## Homo sapiens HMGN1 – Non-histone chromosomal protein HMG-14 (entries 1 to 272 of 817)

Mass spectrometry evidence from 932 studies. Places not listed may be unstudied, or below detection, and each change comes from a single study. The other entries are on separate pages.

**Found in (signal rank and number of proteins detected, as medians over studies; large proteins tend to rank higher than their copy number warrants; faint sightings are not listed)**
mammary xenograft tumor (Homo sapiens with Mus musculus); #5 of 8100 (1 study)
telencephalic organoids; #24 of 5900 (1 study)
SEM cells; #69 of 8100 (1 study)
neurons; #67 of 5800 (1 study)
double-positive cells; #81 of 5800 (1 study)
glioblastoma primary cells; #100 of 3200 (1 study)
DAOY cells; #180 of 7000 (1 study)
OVCAR-3 cells; #270 of 7300 (3 studies, 240 to 1100)
SET-2 cells; #250 of 5900 (1 study)
neutrophils; #180 of 3200 (3 studies, 120 to 560)
mobilized peripheral blood CD34+ cells; #300 of 8300 (1 study)
neural progenitor cells; #290 of 7300 (3 studies, 34 to 960)
NCI-H1975 cells; #330 of 7900 (1 study)
leukemic stem/progenitor cells; #340 of 7800 (1 study)
SK-MEL-147 cells; #340 of 8000 (1 study)
T cells; #270 of 4000 (5 studies, 240 to 2400)
metastatic pancreatic ductal adenocarcinoma tumor; #360 of 7000 (1 study)
intestine; #220 of 2200 (1 study)
NBL-S cells; #320 of 3900 (1 study)
HD-MB03 cells; #340 of 4300 (2 studies, 240 to 440)
BLM cells; #460 of 7700 (1 study)
pancreatic neuroendocrine neoplasm; #440 of 7000 (1 study)
B cells; #290 of 2900 (3 studies, 72 to 910)
CD34+ hematopoietic stem/progenitor cells; #460 of 7000 (1 study)
Mono-Mac-6 cells; #430 of 6000 (1 study)
OCI cells; #300 of 2900 (1 study)
midbrain organoids; #460 of 6300 (1 study)
tumor interstitial fluid; #270 of 2200 (1 study)
OCI-AML2 cells; #420 of 5200 (2 studies, 130 to 710)
iPSC-derived neural cells; #540 of 8300 (1 study)
MCF7 and T47D cells; #520 of 7400 (1 study)
conventional CD4+ T cells; #330 of 3000 (1 study)
293T cells (Homo sapiens with Severe acute respiratory syndrome coronavirus 2); #530 of 7600 (1 study)
293T cells; #560 of 7600 (1 study)
Ewing sarcoma cells; #550 of 7300 (1 study)
CuFi-5 cells; #410 of 3700 (1 study)
uterine fluid; #340 of 2400 (1 study)
microglia; #610 of 7200 (1 study)
lymphoma cell lines; #700 of 9100 (1 study)
OMM2.5 cells; #430 of 3400 (1 study)
MV4-11 cells; #620 of 6700 (4 studies, 190 to 760)
colon; #430 of 3100 (4 studies, 61 to 1100)
frontal lobe; #420 of 3000 (1 study)
intermediate monocytes; #500 of 4100 (1 study)
tonsil; #550 of 5000 (1 study)
iPSC-derived cardiomyocyte differentiation culture; #520 of 4400 (1 study)
H4 cells; #570 of 5100 (1 study)
myotubes; #560 of 4800 (1 study)
tumor; #640 of 6200 (1 study)
ovarian carcinoma; #540 of 4400 (1 study)
regulatory T cells; #450 of 3100 (1 study)
colon cancer cells; #650 of 6100 (1 study)
PLB-985 cells; #660 of 5900 (1 study)
MFM223 and MDA-MB-231 cells; #710 of 6900 (1 study)
CD3+ T cells; #480 of 3100 (1 study)
RCC4 cells; #700 of 6300 (1 study)
NALM-6 cells; #810 of 8100 (1 study)
NLF cells; #540 of 3600 (1 study)
LGG275 astrocytoma cells; #660 of 5300 (1 study)
H460 cells; #730 of 6500 (1 study)
lung microvascular endothelial cells; #610 of 4600 (1 study)
Ishikawa cells; #660 of 5400 (2 studies, 520 to 800)
prostate cancer cells; #830 of 8400 (2 studies, 700 to 960)
CD8+ CAR-T cells; #730 of 6400 (1 study)
ML-2 cells; #700 of 5800 (1 study)
BT-474 cells; #720 of 6100 (3 studies, 690 to 1200)
CD8+ T cells; #420 of 2100 (3 studies, 270 to 1700)
luminal progenitor cells; #720 of 5800 (1 study)
U-937 cells; #670 of 4900 (7 studies, 150 to 980)
RPMI 8226 cells; #690 of 4900 (1 study)
A375R cells; #740 of 5600 (1 study)
U1 cells (Homo sapiens with Human immunodeficiency virus 1); #810 of 6400 (1 study)
451Lu cells; #630 of 4000 (1 study)
UT-7 cells; #770 of 5900 (1 study)
MDA-MB-468 cells; #760 of 5600 (5 studies, 540 to 5100)
monocytes; #560 of 3000 (3 studies, 360 to 1100)
MEL202 R625G-DEG cells; #920 of 7900 (1 study)
astrocytes (Homo sapiens with Severe acute respiratory syndrome coronavirus 2); #770 of 5600 (1 study)
MOLM-13 cells; #910 of 7600 (2 studies, 350 to 1500)
KG-1a cells; #800 of 6000 (1 study)
CD8+ T cell clones; #560 of 2800 (1 study)
bronchoalveolar lavage fluid (Homo sapiens with Severe acute respiratory syndrome coronavirus 2); #290 of 720 (1 study)
MCF7 cells; #710 of 4400 (28 studies, middle half 420 to 1000)
MCF7-TR cells; #380 of 1300 (1 study)
EOL-1 cells; #830 of 5900 (1 study)
chorionic villus; #280 of 680 (1 study)
iPSC-derived cardioids; #740 of 4600 (1 study)
SK-BR-3 cells; #830 of 5700 (2 studies, 520 to 1100)
olfactory mucosa; #640 of 3300 (1 study)
proximal tubular epithelial cells; #890 of 6400 (1 study)
PL-21 cells; #850 of 5700 (1 study)
Huh7 cells (Homo sapiens with MERS coronavirus); #930 of 6900 (1 study)
HaCaT cells (Homo sapiens with Human alphaherpesvirus 1); #850 of 5800 (1 study)
retina; #720 of 4100 (2 studies, 600 to 850)
H441 cells; #990 of 7600 (3 studies, 180 to 3000)
lung airway cells; #440 of 1500 (1 study)
iPSC-derived cardiac cells; #960 of 6800 (1 study)
NB4 cells; #900 of 6000 (1 study)
THP-1 cells; #890 of 5900 (13 studies, middle half 700 to 1200)
OKF6/TERT1 cells; #750 of 4100 (1 study)
MM6 cells; #910 of 5900 (1 study)
NT2 cells; #920 of 6100 (2 studies, 550 to 1300)
pluripotent stem cells; #900 of 5600 (1 study)
lung; #870 of 5300 (6 studies, 210 to 2100)
C-28/I2 cells; #740 of 3800 (1 study)
AML blasts; #920 of 5800 (2 studies, 640 to 1200)
Huh7 cells (Homo sapiens with Severe acute respiratory syndrome coronavirus 2); #940 of 5900 (2 studies, 710 to 1200)
CD34+ bone marrow cells; #780 of 4100 (1 study)
Kasumi-1 cells; #830 of 4500 (3 studies, 340 to 1400)
cholangiocytes; #1100 of 7500 (1 study)
Jurkat cells; #960 of 5900 (16 studies, middle half 500 to 1400)
prostate cancer organoids; #1000 of 7100 (1 study)
skin tumor; #1000 of 6500 (1 study)
colorectal cancer organoids; #990 of 6200 (3 studies, 680 to 1400)
LS174T cells; #860 of 4700 (2 studies, 310 to 1400)
naive B cells; #720 of 3300 (2 studies, 280 to 1200)
KBM-7 cells; #1100 of 7500 (1 study)
colon organoids; #1100 of 7500 (1 study)
PANC-1 and stellate cell co-culture; #600 of 2200 (1 study)
KCNR cells; #1200 of 8700 (1 study)
K562 cells; #1000 of 6200 (19 studies, middle half 620 to 1700)
SH-SY5Y cells; #1100 of 7300 (14 studies, middle half 570 to 1600)
Merkel cell carcinoma xenograft tumor (Homo sapiens with Mus musculus); #1400 of 11000 (1 study)
ME-1 cells; #1000 of 5800 (1 study)
cytotrophoblast progenitor cells; #710 of 2900 (1 study)
HEK293T cells; #990 of 5600 (31 studies, middle half 510 to 1600)
LPS141 cells; #1100 of 6600 (1 study)
iPSC-derived retinal pigment epithelium; #1200 of 7600 (1 study)
mammary epithelial and breast cancer cell lines; #870 of 4300 (1 study)
lung tumor; #970 of 5300 (2 studies, 670 to 1300)
Hs 578T cells; #1000 of 5800 (1 study)
colorectal adenoma; #970 of 5200 (2 studies, 820 to 1100)
T-ALL cells; #930 of 4800 (2 studies, 110 to 1800)
cultured breast cell line; #1100 of 6900 (1 study)
neural stem cells; #1200 of 8400 (2 studies, 1100 to 1400)
intracellular in epithelial cells (Pseudomonas aeruginosa with Homo sapiens); #880 of 4200 (1 study)
astrocytes (Homo sapiens with Human immunodeficiency virus 1 with Severe acute respiratory syndrome coronavirus 2); #1000 of 5600 (1 study)
ovarian clear cell carcinoma cells; #1100 of 6100 (1 study)
GAMG cells; #1200 of 7400 (1 study)
HGEK-16 gingival keratinocytes (Homo sapiens with Aggregatibacter actinomycetemcomitans); #790 of 3300 (1 study)
embryonic stem cells; #1200 of 8100 (4 studies, 390 to 2000)
T2 cells; #940 of 4700 (1 study)
SIG-M5 cells; #1100 of 5800 (1 study)
HEK293 cells; #1100 of 6200 (42 studies, middle half 910 to 2300)
T47D cells; #1100 of 5900 (3 studies, 940 to 1500)
myoblasts (Homo sapiens with Zika virus); #800 of 3300 (1 study)
hematopoietic stem cells; #830 of 3500 (1 study)
astrocytes; #1100 of 5600 (1 study)
HGEK-16 gingival keratinocytes; #780 of 3100 (1 study)
N/TERT-1 keratinocytes; #1200 of 6900 (1 study)
umbilical cord blood; #660 of 2200 (1 study)
OCI-AML3 cells; #940 of 4300 (3 studies, 350 to 2200)
PANC-1 cells; #1200 of 6600 (5 studies, 170 to 3900)
SKM-1 cells; #1100 of 6000 (1 study)
MAST109 cells; #1400 of 8700 (1 study)
Ewing sarcoma xenograft tumors (Homo sapiens with Mus musculus); #1100 of 5600 (1 study)
QBI-293 cells; #1200 of 7000 (1 study)
pericytes (Homo sapiens with Severe acute respiratory syndrome coronavirus 2); #1200 of 6500 (1 study)
SeAx cells; #880 of 3500 (1 study)
ovarian tumor; #1300 of 7300 (3 studies, 1200 to 2200)
NCI-H2030 cells; #1100 of 5600 (2 studies, 960 to 1300)
3D bone model; #870 of 3300 (1 study)
myoblasts; #880 of 3400 (1 study)
LM3 cells; #1100 of 5300 (1 study)
BT-20 cells; #1400 of 8100 (1 study)
SNU-C5 cells (Homo sapiens with Escherichia coli); #1500 of 9100 (1 study)
1BR3-hTERT cells; #1300 of 7400 (1 study)
SK-N-SH cells (Homo sapiens with Severe acute respiratory syndrome coronavirus 2); #1100 of 4600 (1 study)
urothelial tumoroids; #960 of 3800 (1 study)
ABC-1 cells; #900 of 3300 (1 study)
iPSC-derived astrocytes; #1200 of 6100 (2 studies, 840 to 1600)
blastocyst; #1200 of 5800 (1 study)
Huh7 cells; #1400 of 7500 (8 studies, middle half 1100 to 1600)
SGBS preadipocytes; #800 of 2600 (1 study)
BEAS-2B cells; #790 of 2500 (3 studies, 210 to 4000)
SNU-C5 cells; #1400 of 8000 (1 study)
BeWo b30 cells; #1000 of 4000 (1 study)
SUM159PT cells; #1200 of 5600 (4 studies, 1100 to 3400)
dermal microvascular endothelial cells; #1300 of 6500 (1 study)
HMy2.C1R cells; #1400 of 7700 (1 study)
stem cell-derived islets; #1100 of 4700 (1 study)
HAP1 cells; #1400 of 7100 (9 studies, middle half 1000 to 2300)
Mast97 cells; #1500 of 8700 (1 study)
blood neutrophils; #1000 of 3800 (9 studies, middle half 790 to 1600)
iPSC-derived cardiomyocytes; #1100 of 4600 (4 studies, 740 to 1400)
Panc 10.05 cells; #1200 of 5500 (1 study)
synovial fibroblasts; #770 of 2200 (1 study)
H226 cells; #930 of 3100 (1 study)
NB1 cells; #1500 of 8300 (2 studies, 1400 to 1600)
H9 embryonic stem cells; #1100 of 4600 (1 study)
P12-ICHIKAWA cells; #970 of 3300 (1 study)
OCI-AML5 cells; #1300 of 5900 (1 study)
OVCAR-8 cells; #1300 of 6300 (2 studies, 1100 to 1600)
RD cells; #1500 of 7700 (2 studies, 1100 to 1800)
KMS-34 cells; #1200 of 4700 (1 study)
urothelial tumor cells; #1000 of 3700 (1 study)
CD4+ T cells; #1200 of 5200 (4 studies, 660 to 3100)
stratum corneum; #1000 of 3500 (1 study)
HGEK-16 gingival keratinocytes (Homo sapiens with Aggregatibacter aphrophilus); #980 of 3300 (1 study)
HBEC3-KT cells; #1200 of 4600 (1 study)
prostate; #1000 of 3700 (2 studies, 410 to 1700)
HPAF-II cells; #1100 of 3800 (2 studies, 1000 to 1100)
CFPAC-1 cells; #820 of 2300 (1 study)
dermal fibroblasts; #1300 of 5800 (5 studies, 230 to 1600)
foreskin fibroblasts; #1200 of 4900 (2 studies, 770 to 1600)
iPSC-derived dopaminergic neurons; #1600 of 8800 (1 study)
WM239A cells; #1500 of 7200 (1 study)
esophagus; #1300 of 5800 (3 studies, 460 to 1500)
nasal secretions; #650 of 1400 (1 study)
A549-ACE2 cells; #1300 of 5700 (3 studies, 760 to 3000)
kidney tubular epithelial cells; #1700 of 9200 (1 study)
ascending colon; #830 of 2300 (1 study)
liver metastasis; #1500 of 7000 (1 study)
SD-1 cells; #1300 of 5700 (1 study)
proximal colon; #700 of 1600 (1 study)
MCF10A cells; #1400 of 6000 (8 studies, middle half 1100 to 1500)
JJN-3 cells; #1600 of 8400 (1 study)
pancreatic islets; #1200 of 4700 (3 studies, 820 to 2500)
amniotic fluid cells; #840 of 2200 (2 studies, 530 to 1200)
naive T cells; #1300 of 5400 (1 study)
HL-60 cells; #1400 of 5700 (3 studies, 1100 to 3000)
SW620 cells; #1500 of 6700 (4 studies, 450 to 1600)
PC-3 cells; #1500 of 7200 (6 studies, 950 to 3100)
ARPE-19 cells; #1600 of 8300 (1 study)
kidney organoids; #1100 of 3800 (2 studies, 1000 to 1200)
MDA-MB-231-LM2 cells; #1300 of 5600 (1 study)
U-87 MG cells; #1600 of 7400 (1 study)
prostate tumor orthograft (Homo sapiens with Mus musculus); #1000 of 3100 (1 study)
distal colon; #720 of 1600 (1 study)
MOLT-4 cells; #1400 of 5600 (2 studies, 370 to 2400)
Patu-T cells; #970 of 2800 (1 study)
BE(2)-C cells; #1400 of 5400 (2 studies, 1200 to 1500)
kidney; #1000 of 3000 (3 studies, 860 to 1100)
THP-1 macrophages; #1400 of 5200 (8 studies, middle half 840 to 1800)
HFF-1 cells; #1400 of 5400 (3 studies, 1300 to 2700)
CD4+ CAR-T cells; #1300 of 5100 (1 study)
placental villi; #1100 of 3200 (1 study)
alveolar type 2 epithelial cells; #960 of 2600 (1 study)
DLD-1 cells; #1400 of 5600 (6 studies, 780 to 2200)
MDA-MB-231 cells; #1300 of 4900 (29 studies, middle half 1000 to 2100)
SW480 and SW620 cells; #1100 of 3700 (1 study)
terminal ileum; #740 of 1500 (1 study)
gastric cancer cell lines; #1600 of 7500 (1 study)
Hs68 cells; #650 of 1200 (1 study)
breast cell lines; #920 of 2300 (1 study)
A673 cells; #1500 of 5900 (2 studies, 1300 to 1600)
pancreatic stellate cells; #990 of 2600 (2 studies, 440 to 1500)
SiHa cells (Homo sapiens with Human papillomavirus type 16); #1200 of 3900 (1 study)
valve interstitial cells; #1700 of 7600 (1 study)
A375 cells; #1500 of 5900 (10 studies, middle half 1000 to 2800)
RKO cells; #1400 of 5200 (7 studies, 610 to 2200)
cerebral organoids; #1600 of 6800 (5 studies, 960 to 5200)
iPSC-derived neuronal cells; #1700 of 7600 (1 study)
podocytes; #1100 of 2900 (1 study)
oral squamous cell carcinoma tissue; #810 of 1700 (1 study)
thymus; #1100 of 3100 (1 study)
HEL cells; #1500 of 5500 (1 study)
THP-1 cells (Homo sapiens with Semliki Forest virus); #1400 of 4900 (1 study)
MD55A3 cells; #1700 of 7700 (1 study)
OV231 cells; #1700 of 7200 (1 study)
HepG2 cells; #1600 of 6500 (16 studies, middle half 1300 to 2900)
nasal mucosa; #1200 of 4000 (1 study)
pericytes (Homo sapiens with Human immunodeficiency virus 1 with Severe acute respiratory syndrome coronavirus 2); #1600 of 6500 (1 study)
MIA PaCa-2 cells; #1400 of 5200 (11 studies, middle half 1100 to 1800)
MM.1S cells; #1500 of 5900 (7 studies, 330 to 5500)
glioblastoma cells; #1500 of 5400 (4 studies, 1100 to 3100)
HK-2 cells (Homo sapiens with Severe acute respiratory syndrome coronavirus 2); #1300 of 4300 (1 study)
colon submucosa/wall; #1100 of 3000 (1 study)
A549 cells (Homo sapiens with Influenza A virus); #1900 of 8600 (3 studies, 1100 to 2000)
AML cells; #1600 of 6000 (3 studies, 100 to 4200)
EBC-1 cells; #1400 of 5000 (2 studies, 1300 to 1500)
monocyte-derived macrophages; #1400 of 5000 (6 studies, 970 to 3000)